# Macaca fascicularis TRIM3 (Tripartite motif-containing protein 5)

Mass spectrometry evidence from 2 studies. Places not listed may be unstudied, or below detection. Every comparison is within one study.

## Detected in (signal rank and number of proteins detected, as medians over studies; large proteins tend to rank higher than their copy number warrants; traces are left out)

- cerebral cortex	rank 1000 of 5300 (1 study)
- spinal cord	rank 1400 of 5200 (1 study)

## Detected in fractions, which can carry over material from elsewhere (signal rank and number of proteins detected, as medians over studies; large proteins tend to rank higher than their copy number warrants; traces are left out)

- cerebral cortex, synaptosomes	rank 740 of 7900 (1 study)